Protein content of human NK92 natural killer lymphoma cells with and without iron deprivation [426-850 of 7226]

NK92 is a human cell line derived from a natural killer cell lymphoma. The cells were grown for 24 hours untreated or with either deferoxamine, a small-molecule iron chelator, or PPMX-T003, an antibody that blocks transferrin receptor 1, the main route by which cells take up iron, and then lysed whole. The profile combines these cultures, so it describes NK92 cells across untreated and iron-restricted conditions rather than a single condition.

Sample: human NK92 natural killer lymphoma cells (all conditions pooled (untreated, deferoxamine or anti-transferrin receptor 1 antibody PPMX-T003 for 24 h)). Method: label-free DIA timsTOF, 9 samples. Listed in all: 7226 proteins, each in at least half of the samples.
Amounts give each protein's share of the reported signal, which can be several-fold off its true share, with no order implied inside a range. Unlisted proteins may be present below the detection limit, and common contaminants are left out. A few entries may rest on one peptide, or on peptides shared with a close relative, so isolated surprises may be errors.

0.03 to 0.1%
A8WDG6 (DNA repair protein); AASDHPPT (L-aminoadipate-semialdehyde dehydrogenase-phosphopantetheinyl transferase) [Q9NRN7]; ABCE1 (ATP-binding cassette sub-family E member 1) [P61221]; ABCF1 (ATP-binding cassette sub-family F member 1) [Q8NE71]; ABRACL (Costars family protein ABRACL) [Q9P1F3]; ACAA1 (3-ketoacyl-CoA thiolase, peroxisomal) [P09110]; ACIN1 (Apoptotic chromatin condensation inducer in the nucleus) [Q9UKV3]; ACO2 (Aconitate hydratase, mitochondrial) [Q99798]; ACT (Actin-like protein) [Q562Z4]; ACTR1A (Alpha-centractin) [P61163]; ACTR2 (Actin-related protein 2) [P61160]; ADRM1 (Proteasomal ubiquitin receptor ADRM1) [Q16186]; AK2 (Adenylate kinase 2, mitochondrial) [P54819]; AKR1B1 (Aldo-keto reductase family 1 member B1) [P15121]; ALDOC (Fructose-bisphosphate aldolase C) [J3KSV6]; ARCN1 (Coatomer subunit delta) [P48444]; ARF6 (ADP-ribosylation factor 6) [P62330]; ARHGAP25 (Rho GTPase-activating protein 25) [P42331]; ARHGEF2 (Rho guanine nucleotide exchange factor 2) [A0A5F9ZI21]; ARPC2 (Actin-related protein 2/3 complex subunit 2) [O15144]; ATG4B (Cysteine protease ATG4B) [Q9Y4P1]; ATP1A1 (Sodium/potassium-transporting ATPase subunit alpha-1) [P05023].
ATP1B3 (Sodium/potassium-transporting ATPase subunit beta-3) [P54709]; ATP6V1C1 (V-type proton ATPase subunit C 1) [P21283]; B2RDX5 (threonine--tRNA ligase); B4DHD2 (cDNA FLJ55458, highly similar to Programmed cell death 6-interacting protein); B4DPV7 (Cysteine--tRNA ligase, cytoplasmic); B4DWA7 (Serine hydroxymethyltransferase); B7Z5V2 (Ezrin); BAG6 (Large proline-rich protein BAG6) [P46379]; BTF3 (Transcription factor BTF3) [P20290]; BUB3 (Mitotic checkpoint protein BUB3) [O43684]; C1QBP (Complement component 1 Q subcomponent-binding protein, mitochondrial) [Q07021]; CAB39L (Calcium-binding protein 39-like) [Q9H9S4]; CACYBP (Calcyclin-binding protein) [Q9HB71]; CAPZB (F-actin-capping protein subunit beta) [P47756]; CBFB (Core-binding factor subunit beta) [Q13951]; CCL3 (C-C motif chemokine 3) [P10147]; CCNB1 (G2/mitotic-specific cyclin-B1) [P14635]; CD48 (CD48 antigen) [P09326]; CDC5L (Cell division cycle 5-like protein) [Q99459]; CDK2 (Cyclin-dependent kinase 2) [P24941]; CDK6 (Cyclin-dependent kinase 6) [Q00534]; CHAMP1 (Chromosome alignment-maintaining phosphoprotein 1) [Q96JM3].
CHD4 (Chromodomain-helicase-DNA-binding protein 4) [Q14839]; CHORDC1 (Cysteine and histidine-rich domain-containing protein 1) [Q9UHD1]; CKAP5 (Cytoskeleton-associated protein 5) [Q14008]; CLPTM1 (Putative lipid scramblase CLPTM1) [O96005]; CNN2 (Calponin-2) [Q99439]; CNOT1 (CCR4-NOT transcription complex subunit 1) [A5YKK6]; COA3 (Cytochrome c oxidase assembly factor 3 homolog, mitochondrial) [Q9Y2R0]; COPA (Coatomer subunit alpha) [P53621]; COPB1 (Coatomer subunit beta) [P53618]; COPB2 (Coatomer subunit beta') [H0YAC7]; COPG1 (Coatomer subunit gamma-1) [Q9Y678]; COPS8 (COP9 signalosome complex subunit 8) [Q99627]; COTL1 (Coactosin-like protein) [Q14019]; COX7A2 (Cytochrome c oxidase subunit 7A2, mitochondrial) [P14406]; CPOX (Oxygen-dependent coproporphyrinogen-III oxidase, mitochondrial) [P36551]; CRKL (Crk-like protein) [P46109]; CRYZ (Quinone oxidoreductase) [Q08257]; CSNK2A1 (Casein kinase II subunit alpha) [P68400]; CSNK2B (Casein kinase II subunit beta) [P67870]; CTPS1 (CTP synthase 1) [P17812]; CYC1 (Cytochrome c1, heme protein, mitochondrial) [P08574]; CYP51A1 (Lanosterol 14-alpha demethylase) [Q16850].
CYRIB (CYFIP-related Rac1 interactor B) [Q9NUQ9]; DARS1 (Aspartyl-tRNA synthetase) [C9J7S3]; DCPS (m7GpppX diphosphatase) [Q96C86]; DCTN2 (Dynactin subunit 2) [Q13561]; DCXR (L-xylulose reductase) [Q7Z4W1]; DDT (D-dopachrome decarboxylase) [P30046]; DDX18 (ATP-dependent RNA helicase DDX18) [Q9NVP1]; DDX19B (ATP-dependent RNA helicase DDX19B) [Q9UMR2]; DDX39B (Spliceosome RNA helicase DDX39B) [Q13838]; DDX3Y (ATP-dependent RNA helicase DDX3Y) [O15523]; DDX46 (Probable ATP-dependent RNA helicase DDX46) [Q7L014]; DFFA (DNA fragmentation factor subunit alpha) [O00273]; DGKA (Diacylglycerol kinase alpha) [P23743]; DHCR7 (7-dehydrocholesterol reductase) [Q9UBM7]; DIAPH1 (Protein diaphanous homolog 1) [O60610]; DNAJA1 (DnaJ homolog subfamily A member 1) [P31689]; DNM2 (Dynamin-2) [P50570]; DNMT1 (DNA (cytosine-5)-methyltransferase 1) [P26358]; DOCK2 (Dedicator of cytokinesis protein 2) [Q92608]; DYNC1H1 (Cytoplasmic dynein 1 heavy chain 1) [Q14204]; ECHS1 (Enoyl-CoA hydratase, mitochondrial) [P30084]; EFHD2 (EF-hand domain-containing protein D2) [Q96C19].
EFTUD2 (116 kDa U5 small nuclear ribonucleoprotein component) [Q15029]; EIF1 (Eukaryotic translation initiation factor 1) [P41567]; EIF1AY (Eukaryotic translation initiation factor 1A, Y-chromosomal) [O14602]; EIF2B2 (Translation initiation factor eIF2B subunit beta) [P49770]; EIF2B5 (Translation initiation factor eIF2B subunit epsilon) [Q13144]; EIF2S3 (Eukaryotic translation initiation factor 2 subunit 3) [P41091]; EIF3C (Eukaryotic translation initiation factor 3 subunit C) [Q99613]; EIF3G (Eukaryotic translation initiation factor 3 subunit G) [O75821]; EIF3J (Eukaryotic translation initiation factor 3 subunit J) [O75822]; EIF3K (Eukaryotic translation initiation factor 3 subunit K) [Q9UBQ5]; EIF3L (Eukaryotic translation initiation factor 3 subunit L) [Q9Y262]; EIF4G1 (Eukaryotic translation initiation factor 4 gamma 1) [Q04637]; EIF5A (Eukaryotic translation initiation factor 5A-1) [P63241]; EIF5B (Eukaryotic translation initiation factor 5B) [Q8N5A0]; EIF6 (Eukaryotic translation initiation factor 6) [P56537]; ELMO1 (Engulfment and cell motility protein 1) [Q92556]; ERO1A (ERO1-like protein alpha) [Q96HE7]; FABP5 (Fatty acid-binding protein 5) [Q01469]; FAM162A (Protein FAM162A) [Q96A26]; FAM3C (Protein FAM3C) [Q92520]; FARSA (Phenylalanine--tRNA ligase alpha subunit) [Q9Y285]; FAU (Ubiquitin-like FUBI-ribosomal protein eS30 fusion protein) [P62861].
FDPS (Farnesyl pyrophosphate synthase) [P14324]; FEN1 (Flap endonuclease 1) [P39748]; FKBP3 (Peptidyl-prolyl cis-trans isomerase FKBP3) [Q00688]; FKBP5 (Peptidyl-prolyl cis-trans isomerase FKBP5) [Q13451]; FMNL1 (Formin-like protein 1) [O95466]; FTSJ3 (pre-rRNA 2'-O-ribose RNA methyltransferase FTSJ3) [Q8IY81]; FUS (RNA-binding protein FUS) [P35637]; G3BP (G3BP protein) [Q6FI03]; G3BP2 (Ras GTPase-activating protein-binding protein 2) [Q9UN86]; GAPD (Glyceraldehyde 3-phosphate dehydrogenase) [Q16768]; GBP5 (Guanylate-binding protein 5) [Q96PP8]; GET3 (ATPase GET3) [O43681]; GINS3 (DNA replication complex GINS protein PSF3) [Q9BRX5]; GMPS (GMP synthase [glutamine-hydrolyzing]) [P49915]; GORASP2 (Golgi reassembly-stacking protein 2) [Q9H8Y8]; GRPEL1 (GrpE protein homolog 1, mitochondrial) [Q9HAV7]; GSR (Glutathione reductase, mitochondrial) [P00390]; GZMB (Granzyme B) [P10144]; HACD3 (Very-long-chain (3R)-3-hydroxyacyl-CoA dehydratase 3) [Q9P035]; HIGD2A (HIG1 domain family member 2A, mitochondrial) [Q9BW72]; HLA-A (HLA class I histocompatibility antigen, A alpha chain) [P04439]; HM13 (Signal peptide peptidase) [Q8TCT9].
HMGCS1 (Hydroxymethylglutaryl-CoA synthase, cytoplasmic) [Q01581]; HNRNPA0 (Heterogeneous nuclear ribonucleoprotein A0) [Q13151]; HNRNPAB (Heterogeneous nuclear ribonucleoprotein A/B) [D6R9P3]; HNRNPDL (Heterogeneous nuclear ribonucleoprotein D-like) [O14979]; HNRNPL (Heterogeneous nuclear ribonucleoprotein L) [A0A3B3ITJ4]; HNRNPR (Heterogeneous nuclear ribonucleoprotein R) [O43390]; HNRNPUL1 (Heterogeneous nuclear ribonucleoprotein U-like protein 1) [Q9BUJ2]; HNRPA3 (Heterogeneous nuclear ribonucleoprotein A3, isoform CRA_a) [B4DDB6]; HSD17B10 (3-hydroxyacyl-CoA dehydrogenase type-2) [Q99714]; HSP90AA2P (Heat shock protein HSP 90-alpha A2) [Q14568]; HUWE1 (E3 ubiquitin-protein ligase HUWE1) [Q7Z6Z7]; IDH3A (Isocitrate dehydrogenase [NAD] subunit alpha, mitochondrial) [P50213]; IDH3B (Isocitrate dehydrogenase [NAD] subunit beta, mitochondrial) [O43837]; ILF2 (Interleukin enhancer-binding factor 2) [Q12905]; ILF3 (Interleukin enhancer-binding factor 3) [Q12906]; IMPDH2 (Inosine-5'-monophosphate dehydrogenase) [H0Y4R1]; IQGAP2 (Ras GTPase-activating-like protein IQGAP2) [Q13576]; ISG15 (Ubiquitin-like protein ISG15) [P05161]; ITGA4 (Integrin alpha-4) [P13612]; ITGAL (Integrin alpha-L) [P20701]; KCNAB2 (Voltage-gated potassium channel subunit beta-2) [Q13303]; KPNA3 (Importin subunit alpha-4) [O00505].
KPNA4 (Importin subunit alpha-3) [O00629]; L2HGDH (L-2-hydroxyglutarate dehydrogenase, mitochondrial) [Q9H9P8]; LAMP1 (Lysosome-associated membrane glycoprotein 1) [P11279]; LAP3 (Cytosol aminopeptidase) [P28838]; LASP1 (LIM and SH3 domain protein 1) [Q14847]; LBR (Delta(14)-sterol reductase LBR) [Q14739]; LMAN2 (Vesicular integral-membrane protein VIP36) [Q12907]; LRRC47 (Leucine-rich repeat-containing protein 47) [Q8N1G4]; LSM2 (U6 snRNA-associated Sm-like protein LSm2) [Q9Y333]; LUC7L2 (Putative RNA-binding protein Luc7-like 2) [A0A0A6YYJ8]; LUC7L3 (Luc7-like protein 3) [O95232]; LYPLA1 (Acyl-protein thioesterase 1) [O75608]; MAIP1 (m-AAA protease-interacting protein 1, mitochondrial) [Q8WWC4]; MANF (Mesencephalic astrocyte-derived neurotrophic factor) [P55145]; MAPRE1 (Microtubule-associated protein RP/EB family member 1) [Q15691]; MAT2B (Methionine adenosyltransferase 2 subunit beta) [Q9NZL9]; ME2 (NAD-dependent malic enzyme, mitochondrial) [P23368]; MPDU1 (Mannose-P-dolichol utilization defect 1 protein) [O75352]; MRGBP (MRG/MORF4L-binding protein) [Q9NV56]; MRPL10 (Large ribosomal subunit protein uL10m) [Q7Z7H8]; MRPL40 (Large ribosomal subunit protein mL40) [Q9NQ50]; MRPS9 (Small ribosomal subunit protein uS9m) [P82933].
MSH2 (DNA mismatch repair protein Msh2) [P43246]; MTCH2 (Mitochondrial carrier homolog 2) [Q9Y6C9]; MTHFD1 (C-1-tetrahydrofolate synthase, cytoplasmic) [P11586]; MX1 (Interferon-induced GTP-binding protein Mx1) [P20591]; MYBBP1A (Myb-binding protein 1A) [Q9BQG0]; MYL6 (Myosin light polypeptide 6) [P60660]; MYL6B (Myosin light chain 6B) [P14649]; NAPA (Alpha-soluble NSF attachment protein) [P54920]; NASP (Nuclear autoantigenic sperm protein) [P49321]; NAT10 (RNA cytidine acetyltransferase) [Q9H0A0]; NAXE (NAD(P)H-hydrate epimerase) [Q8NCW5]; NCAPG (Condensin complex subunit 3) [Q9BPX3]; NDE1 (Nuclear distribution protein nudE homolog 1) [Q9NXR1]; NDUFA13 (NADH dehydrogenase [ubiquinone] 1 alpha subcomplex subunit 13) [Q9P0J0]; NDUFA9 (NADH dehydrogenase [ubiquinone] 1 alpha subcomplex subunit 9, mitochondrial) [Q16795]; NDUFS1 (NADH-ubiquinone oxidoreductase 75 kDa subunit, mitochondrial) [P28331]; NDUFS3 (NADH dehydrogenase [ubiquinone] iron-sulfur protein 3, mitochondrial) [O75489]; NMT1 (Glycylpeptide N-tetradecanoyltransferase 1) [P30419]; NNT (NAD(P) transhydrogenase, mitochondrial) [Q13423]; NOB1 (RNA-binding protein NOB1) [Q9ULX3]; NOL6 (Nucleolar protein 6) [Q9H6R4]; NOL9 (Polynucleotide 5'-hydroxyl-kinase NOL9) [Q5SY16].
NOSIP (Nitric oxide synthase-interacting protein) [Q9Y314]; NPEPPS (Puromycin-sensitive aminopeptidase) [P55786]; NSDHL (Sterol-4-alpha-carboxylate 3-dehydrogenase, decarboxylating) [Q15738]; NSFL1C (NSFL1 cofactor p47) [Q9UNZ2]; NSUN2 (RNA cytosine C(5)-methyltransferase NSUN2) [Q08J23]; NUDC (Nuclear migration protein nudC) [Q9Y266]; NUDT21 (Cleavage and polyadenylation specificity factor subunit 5) [O43809]; NUMA1 (Nuclear mitotic apparatus protein 1) [Q14980]; NUP160 (Nuclear pore complex protein Nup160) [Q12769]; NXF1 (Nuclear RNA export factor 1) [Q9UBU9]; OXCT1 (Succinyl-CoA:3-ketoacid coenzyme A transferase 1, mitochondrial) [P55809]; PAM16 (Coronin) [A0A0A6YYL4]; PARK7 (Parkinson disease protein 7) [Q99497]; PARP1 (Poly [ADP-ribose] polymerase 1) [P09874]; PCBP1 (Poly(rC)-binding protein 1) [Q15365]; PCMT1 (Protein-L-isoaspartate(D-aspartate) O-methyltransferase) [P22061]; PCNA (Proliferating cell nuclear antigen) [P12004]; PCNP (PEST proteolytic signal-containing nuclear protein) [Q8WW12]; PFKP (ATP-dependent 6-phosphofructokinase, platelet type) [Q01813]; PGM2 (Phosphopentomutase) [Q96G03]; PICALM (Phosphatidylinositol-binding clathrin assembly protein) [Q13492]; POLR2C (DNA-directed RNA polymerase II subunit RPB3) [P19387].
POLR2H (DNA-directed RNA polymerases I, II, and III subunit RPABC3) [P52434]; PPA1 (Inorganic pyrophosphatase) [Q15181]; PPIB (Peptidyl-prolyl cis-trans isomerase B) [P23284]; PPP1R7 (Protein phosphatase 1 regulatory subunit 7) [Q15435]; PRDX4 (Peroxiredoxin-4) [Q13162]; PREP (Prolyl endopeptidase) [P48147]; PRF1 (Perforin-1) [P14222]; PRPF40A (Pre-mRNA-processing factor 40 homolog A) [O75400]; PRPF8 (Pre-mRNA-processing-splicing factor 8) [Q6P2Q9]; PSMA1 (Proteasome subunit alpha type-1) [P25786]; PSMA2 (Proteasome subunit alpha type-2) [P25787]; PSMA3 (Proteasome subunit alpha type-3) [P25788]; PSMA5 (Proteasome subunit alpha type-5) [P28066]; PSMA6 (Proteasome subunit alpha type-6) [P60900]; PSMB1 (Proteasome subunit beta type-1) [P20618]; PSMB8 (Proteasome subunit beta type-8) [P28062]; PSMC5 (26S proteasome regulatory subunit 8) [P62195]; PSMC6 (26S proteasome regulatory subunit 10B) [P62333]; PSMD11 (26S proteasome non-ATPase regulatory subunit 11) [O00231]; PSMD13 (26S proteasome non-ATPase regulatory subunit 13) [Q9UNM6]; PSMD2 (26S proteasome non-ATPase regulatory subunit 2) [Q13200]; PSMD5 (26S proteasome non-ATPase regulatory subunit 5) [Q16401].
PSMD6 (26S proteasome non-ATPase regulatory subunit 6) [Q15008]; PSMD7 (26S proteasome non-ATPase regulatory subunit 7) [P51665]; PSME1 (Proteasome activator complex subunit 1) [Q06323]; PTPN1 (Tyrosine-protein phosphatase non-receptor type 1) [P18031]; PTPRC (Receptor-type tyrosine-protein phosphatase C) [P08575]; PWP2 (Periodic tryptophan protein 2 homolog) [Q15269]; Q59ES3 (Amino acid transporter); Q59GM9 (Alpha-1,4 glucan phosphorylase); Q9NYI7 (Pyruvate kinase M2); RAB11B (Ras-related protein Rab-11B) [Q15907]; RAB7A (Ras-related protein Rab-7a) [P51149]; RAB8B (Ras-related protein Rab-8B) [Q92930]; RAC2 (Ras-related C3 botulinum toxin substrate 2) [P15153]; RAE1 (mRNA export factor RAE1) [P78406]; RANBP1 (Ran-specific GTPase-activating protein) [P43487]; RASAL3 (RAS protein activator like-3) [Q86YV0]; RB1 (Retinoblastoma-associated protein) [P06400]; RBM14 (RNA-binding protein 14) [Q96PK6]; RBM3 (RNA-binding protein 3) [P98179]; RBM8A (RNA-binding protein 8A) [Q9Y5S9]; RBMX (RNA-binding motif protein, X chromosome) [P38159]; RCC2 (Protein RCC2) [Q9P258].
RFC1 (Replication factor C subunit 1) [P35251]; RFC3 (Replication factor C subunit 3) [P40938]; RFC4 (Replication factor C subunit 4) [P35249]; RHOC (Rho-related GTP-binding protein RhoC) [P08134]; RNH1 (Ribonuclease inhibitor) [P13489]; RPL13A (Large ribosomal subunit protein uL13) [P40429]; RPL18A (Large ribosomal subunit protein eL20) [Q02543]; RPL19 (Large ribosomal subunit protein eL19) [P84098]; RPL22 (Large ribosomal subunit protein eL22) [P35268]; RPL3 (Large ribosomal subunit protein uL3) [P39023]; RPL30 (Large ribosomal subunit protein eL30) [P62888]; RPL34 (Large ribosomal subunit protein eL34) [P49207]; RPL39/RPL39P5 (Large ribosomal subunit protein eL39) [P62891]; RPS10P5 (Putative ribosomal protein eS10-like) [Q9NQ39]; RPS15 (Small ribosomal subunit protein uS19) [P62841]; RPS17 (Small ribosomal subunit protein eS17) [P08708]; RPS2 (Small ribosomal subunit protein uS5) [P15880]; RPS21 (Small ribosomal subunit protein eS21) [P63220]; RPS23 (Small ribosomal subunit protein uS12) [P62266]; RPS25 (Small ribosomal subunit protein eS25) [P62851]; RPS3 (Small ribosomal subunit protein uS3) [P23396]; RPS4Y1 (Small ribosomal subunit protein eS4, Y isoform 1) [P22090].
RRP12 (RRP12-like protein) [Q5JTH9]; RSL1D1 (Ribosomal L1 domain-containing protein 1) [O76021]; RTN4 (Reticulon-4) [Q9NQC3]; SAE1 (SUMO-activating enzyme subunit 1) [Q9UBE0]; SASH3 (SAM and SH3 domain-containing protein 3) [O75995]; SDHA (Succinate dehydrogenase [ubiquinone] flavoprotein subunit, mitochondrial) [P31040]; SEC22B (Vesicle-trafficking protein SEC22b) [O75396]; SEC23B (Protein transport protein Sec23B) [Q15437]; SEC24C (Protein transport protein Sec24C) [P53992]; SEPTIN11 (Septin-11) [Q9NVA2]; SERPINB9 (Serpin B9) [P50453]; SET (SET nuclear proto-oncogene) [A0A0C4DFV9]; SFXN1 (Sideroflexin-1) [Q9H9B4]; SGTA (Small glutamine-rich tetratricopeptide repeat-containing protein alpha) [O43765]; SHMT2 (Glycine hydroxymethyltransferase) [H0YIZ0]; SLC16A1 (Monocarboxylate transporter 1) [P53985]; SLC25A12 (Electrogenic aspartate/glutamate antiporter SLC25A12, mitochondrial) [O75746]; SLC2A1 (Solute carrier family 2, facilitated glucose transporter member 1) [P11166]; SMARCC1 (SWI/SNF complex subunit SMARCC1) [Q92922]; SND1 (Staphylococcal nuclease domain-containing protein 1) [Q7KZF4]; SNRNP200 (U5 small nuclear ribonucleoprotein 200 kDa helicase) [O75643]; SNRPB/SNRPN (Small nuclear ribonucleoprotein-associated proteins B and B') [P14678].
SNRPD2 (Small nuclear ribonucleoprotein Sm D2) [P62316]; SNU13 (NHP2 non-histone chromosome protein 2-like 1 (S. cerevisiae), isoform CRA_b) [A0A3B3IRU2]; SP100 (Nuclear autoantigen Sp-100) [P23497]; SPN (Leukosialin) [P16150]; SQOR (Sulfide:quinone oxidoreductase, mitochondrial) [Q9Y6N5]; SRM (Spermidine synthase) [P19623]; SRP9 (Signal recognition particle 9 kDa protein) [P49458]; SRPRB (Signal recognition particle receptor subunit beta) [Q9Y5M8]; SRRT (Serrate RNA effector molecule homolog) [Q9BXP5]; SRSF10 (Serine/arginine-rich splicing factor 10) [O75494]; SRSF7 (Serine/arginine-rich splicing factor 7) [Q16629]; ST13P4 (Putative protein FAM10A4) [Q8IZP2]; STAT4 (Signal transducer and activator of transcription 4) [Q14765]; STIM1 (Stromal interaction molecule 1) [Q13586]; STOM (Stomatin) [P27105]; SURF4 (Surfeit locus protein 4) [O15260]; TAP2 (Antigen peptide transporter 2) [Q03519]; TAPBP (Tapasin) [O15533]; TARDBP (TAR DNA-binding protein 43) [Q13148]; TBCA (Tubulin-specific chaperone A) [O75347]; TECR (Very-long-chain enoyl-CoA reductase) [Q9NZ01]; TFRC (Transferrin receptor protein 1) [P02786].
TIMM44 (Mitochondrial import inner membrane translocase subunit TIM44) [O43615]; TLN1 (Talin-1) [Q9Y490]; TMEM109 (Voltage-gated monoatomic cation channel TMEM109) [Q9BVC6]; TOP1 (DNA topoisomerase 1) [P11387]; TOP2A (DNA topoisomerase 2-alpha) [P11388]; TPP2 (Tripeptidyl-peptidase 2) [P29144]; TRAP1 (TRAP1 protein) [Q9BV61]; TRIM25 (E3 ubiquitin/ISG15 ligase TRIM25) [Q14258]; TRIM28 (Transcription intermediary factor 1-beta) [Q13263]; TRIP12 (E3 ubiquitin-protein ligase) [A0A994J4J0]; TUBA4B (Tubulin-like protein alpha-4B) [Q9H853]; TUFM (Elongation factor Tu, mitochondrial) [P49411]; TXN (Thioredoxin) [P10599]; U2AF1 (Splicing factor U2AF 35 kDa subunit) [Q01081]; UBAP2L (Ubiquitin-associated protein 2-like) [Q14157]; UGP2 (UTP--glucose-1-phosphate uridylyltransferase) [Q16851]; UMPS (Uridine 5'-monophosphate synthase) [P11172]; UPF1 (Regulator of nonsense transcripts 1) [Q92900]; VARS1 (Valine--tRNA ligase) [P26640]; VBP1 (Prefoldin subunit 3) [P61758]; VDAC2 (Non-selective voltage-gated ion channel VDAC2) [P45880]; VKORC1L1 (vitamin-K-epoxide reductase (warfarin-sensitive)) [A0A3B3ISV4].
VPS35 (Vacuolar protein sorting-associated protein 35) [Q96QK1]; VPS45 (Vacuolar protein sorting-associated protein 45) [Q9NRW7]; WARS1 (Tryptophan--tRNA ligase, cytoplasmic) [P23381]; WAS (Actin nucleation-promoting factor WAS) [P42768]; WDR12 (Ribosome biogenesis protein WDR12) [Q9GZL7]; WDR36 (WD repeat-containing protein 36) [Q8NI36]; XRN2 (5'-3' exoribonuclease 2) [Q9H0D6]; ZAP70 (Tyrosine-protein kinase ZAP-70) [P43403].

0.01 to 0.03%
AAMP (Angio-associated migratory cell protein) [Q13685]; ADK (Adenosine kinase) [P55263]; AGPS (Alkyldihydroxyacetonephosphate synthase, peroxisomal) [O00116]; ALDH18A1 (Delta-1-pyrroline-5-carboxylate synthase) [P54886]; AP1M1 (AP-1 complex subunit mu-1) [Q9BXS5]; AP3D1 (AP-3 complex subunit delta) [A0A8V8TQW4]; APOBEC3C (DNA dC->dU-editing enzyme APOBEC-3C) [Q9NRW3]; APOBEC3G (DNA dC->dU-editing enzyme APOBEC-3G) [Q9HC16]; B4DNE0 (cDNA FLJ52573, highly similar to Elongation factor 1-alpha 1); CD81 (CD81 antigen) [P60033]; CHMP4B (Charged multivesicular body protein 4b) [Q9H444]; CLASP1 (CLIP-associating protein 1) [Q7Z460]; COASY (Bifunctional coenzyme A synthase) [Q13057]; COX4I1 (Cytochrome c oxidase subunit 4 isoform 1, mitochondrial) [P13073]; CS (Citrate synthase, mitochondrial) [O75390]; CSTB (Cystatin-B) [P04080]; CUL1 (Cullin-1) [Q13616].
DLD (Dihydrolipoyl dehydrogenase, mitochondrial) [P09622]; DOCK10 (Dedicator of cytokinesis protein 10) [Q96BY6]; DTYMK (Thymidylate kinase) [P23919]; EHD1 (EH domain-containing protein 1) [Q9H4M9]; EIF2AK2 (Interferon-induced, double-stranded RNA-activated protein kinase) [P19525]; EIF3M (Eukaryotic translation initiation factor 3 subunit M) [Q7L2H7]; EMD (Emerin) [P50402]; GTF2E1 (General transcription factor IIE subunit 1) [P29083]; HADHA (Trifunctional enzyme subunit alpha, mitochondrial) [P40939]; LARP4 (La-related protein 4) [Q71RC2]; LCP2 (Lymphocyte cytosolic protein 2) [Q13094]; LRRFIP1 (Leucine rich repeat (In FLII) interacting protein 1, isoform CRA_c) [A0A0F7NGI8]; MAGOHB (Protein mago nashi homolog 2) [Q96A72]; MBD3 (Methyl-CpG-binding domain protein 3) [O95983]; METAP2 (Methionine aminopeptidase 2) [P50579]; MOB1A/MOB1B (MOB kinase activator 1A) [Q9H8S9]; MRPS27 (Small ribosomal subunit protein mS27) [Q92552].
MTX2 (Metaxin-2) [O75431]; MYO1G (Unconventional myosin-Ig) [B0I1T2]; NDUFAF4 (NADH dehydrogenase [ubiquinone] 1 alpha subcomplex assembly factor 4) [Q9P032]; NDUFS8 (NADH dehydrogenase [ubiquinone] iron-sulfur protein 8, mitochondrial) [O00217]; OTUB1 (Ubiquitin thioesterase OTUB1) [Q96FW1]; P0DOX7 (Immunoglobulin kappa light chain); PDAP1 (28 kDa heat- and acid-stable phosphoprotein) [Q13442]; PDHB (Pyruvate dehydrogenase E1 component subunit beta, mitochondrial) [P11177]; PDLIM1 (PDZ and LIM domain protein 1) [O00151]; PFAS (Phosphoribosylformylglycinamidine synthase) [O15067]; PKN1 (Serine/threonine-protein kinase N1) [Q16512]; PPP2R5D (Serine/threonine-protein phosphatase 2A 56 kDa regulatory subunit delta isoform) [Q14738]; PRIM2 (DNA primase large subunit) [A0A5F9ZHU7]; PRMT5 (Protein arginine N-methyltransferase 5) [O14744]; PSMC2 (26S proteasome regulatory subunit 7) [P35998]; PSMD8 (26S proteasome non-ATPase regulatory subunit 8) [P48556]; PTDSS1 (Phosphatidylserine synthase 1) [P48651].
RAVER1 (Ribonucleoprotein, PTB binding 1) [A0A087WZ13]; RIF1 (Telomere-associated protein RIF1) [Q5UIP0]; RPL35 (Large ribosomal subunit protein uL29) [P42766]; RPS6KA3 (Ribosomal protein S6 kinase alpha-3) [P51812]; SEPTIN9 (Septin-9) [Q9UHD8]; SOD2 (Superoxide dismutase [Mn], mitochondrial) [P04179]; STAT1 (Signal transducer and activator of transcription 1-alpha/beta) [P42224]; SYNE3 (Nesprin-3) [Q6ZMZ3]; THRAP3 (Thyroid hormone receptor-associated protein 3) [Q9Y2W1]; TMX1 (Thioredoxin-related transmembrane protein 1) [Q9H3N1]; TNPO3 (Transportin-3) [Q9Y5L0]; UBE2D3/UBE2D2 (Ubiquitin-conjugating enzyme E2 D3) [P61077]; XPNPEP1 (Xaa-Pro aminopeptidase 1) [Q9NQW7]; ZMPSTE24 (CAAX prenyl protease 1 homolog) [O75844].